# Escherichia coli Probable acetyl-CoA acetyltransferase (yqeF) [Q46939]

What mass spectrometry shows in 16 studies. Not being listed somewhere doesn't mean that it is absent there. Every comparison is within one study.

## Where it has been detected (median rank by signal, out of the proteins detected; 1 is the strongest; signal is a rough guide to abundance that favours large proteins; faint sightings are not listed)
* cultured cells (Escherichia coli with Piromyces finnis)	no. 1000 of 1600 (1 study)
* cultured cells	no. 1300 of 2200 (8 studies, middle half 1200 to 1400)
* cultured cells (Escherichia coli with Escherichia virus T7)	no. 1700 of 2700 (1 study)
* biofilm	no. 1700 of 2500 (1 study)

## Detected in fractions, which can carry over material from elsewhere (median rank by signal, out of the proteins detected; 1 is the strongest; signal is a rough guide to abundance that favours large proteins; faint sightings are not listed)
* cultured cells, protein aggregates	no. 700 of 2400 (1 study)

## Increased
* TMN vs water control [biofilms of Escherichia coli strain Ec223]: 2.6× (n=4)
* TMN vs water control [biofilms of Escherichia coli variant TMN_1 derived from strain Ec223]: 4.3× (n=4)
* dnaKJ deletion vs wild type [Escherichia coli MG1655 cells grown in LB]: 2.2× (n=2)
* dnaKJ and lon deletion vs wild type [Escherichia coli MG1655 cells grown in LB]: 3× (n=2)
* aerobic vs anaerobic growth, wild type [uropathogenic Escherichia coli CFT073 cells grown in MOPS glucose minimal medium]: 41× (n=3)
* aerobic vs anaerobic growth, wild type [Escherichia coli K-12 MG1655 cells grown in MOPS glucose minimal medium]: quantified only in WT aerobic (n=3)
* lon E240K suppressor vs rnpA49 parent, both at 40 C [Escherichia coli K-12 MG1655 cultures]: 2× (n=2)
* 5x rnpA49 amplification vs rnpA49 parent, both at 30 C [Escherichia coli K-12 MG1655 cultures]: 1.4× (n=2)
* 5x rnpA49 amplification vs rnpA49 parent, both at 40 C [Escherichia coli K-12 MG1655 cultures]: 2.6× (n=2)
* evolved K4Me2 vs K4e parental strain, during mevalonate production [engineered formatotrophic Escherichia coli K4 strains carrying the mevalonate pathway plasmid]: 2.6× (n=4)
* stationary phase (22 h) vs exponential phase (3 h) [Escherichia coli BLR(DE3) cells grown in Luria Bertani broth]: 2.6× (n=5)

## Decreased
* nitroxoline-resistant mutant M1 vs wild type [Escherichia coli ATCC 25922 grown to early stationary phase in Mueller-Hinton broth]: 2.2× (n=4)
* nitroxoline-resistant mutant M7 vs wild type [Escherichia coli ATCC 25922 grown to early stationary phase in Mueller-Hinton broth]: 2.1× (n=4)
* nitroxoline-resistant mutant M10 vs wild type [Escherichia coli ATCC 25922 grown to early stationary phase in Mueller-Hinton broth]: quantified only in wild type (n=4)
* lon E240K suppressor vs rnpA49 parent, both at 30 C [Escherichia coli K-12 MG1655 cultures]: 1.4× (n=2)
* corramycin (0.125x MIC) vs DMSO [Escherichia coli ATCC 25922 cells grown in LB to early stationary phase]: 4× (n=4)

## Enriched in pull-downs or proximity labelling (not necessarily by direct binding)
* Resc4 pull-down vs column without bait [soluble lysate of Escherichia coli on Ni-NTA columns]: 4.2× (n=2)